Title: GATAD2A GATA-type domain-containing protein in Gallus gallus

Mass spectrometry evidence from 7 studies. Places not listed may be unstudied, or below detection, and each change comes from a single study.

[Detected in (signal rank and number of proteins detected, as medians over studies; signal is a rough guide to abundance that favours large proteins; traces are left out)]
• bursa of Fabricius (Gallus gallus with Reticuloendotheliosis virus): no. 760 of 5600 (1 study)
• DT40 cells: no. 970 of 5100 (2 studies, 820 to 1100)
• midbrain: no. 1200 of 5800 (1 study)
• chondrogenic micromass culture: no. 3200 of 5900 (1 study)
• brain: no. 3600 of 6300 (1 study)

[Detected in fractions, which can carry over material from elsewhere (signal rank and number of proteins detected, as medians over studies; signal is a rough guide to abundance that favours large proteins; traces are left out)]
• DT40 cells, chromatin: no. 150 of 4200 (1 study)

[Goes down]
• day 15 vs day 1 of chondrogenic culture — chondrogenic micromass cultures from chicken embryonic limb bud chondroprogenitor cells — 6.8× (n=3)
• day 6 vs day 1 of chondrogenic culture — chondrogenic micromass cultures from chicken embryonic limb bud chondroprogenitor cells — 3.4× (n=3)

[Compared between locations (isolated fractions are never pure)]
• migrasomes (collagen) vs cell body — Gallus gallus embryo cells — 2.4× lower (n=3)
• migrasomes (trypsin) vs cell body — Gallus gallus embryo cells — 2.5× lower (n=2)